== P0475E07.126, phosphoglucomutase (alpha-D-glucose-1,6-bisphosphate-dependent) in Oryza sativa ==

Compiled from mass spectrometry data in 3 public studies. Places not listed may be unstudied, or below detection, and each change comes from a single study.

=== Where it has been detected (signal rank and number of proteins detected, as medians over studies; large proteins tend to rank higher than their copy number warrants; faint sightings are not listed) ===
- seed | no. 760 of 6000 (1 study)
- seedling | no. 770 of 4200 (1 study)
- leaf | no. 1400 of 7700 (2 studies, 580 to 2200)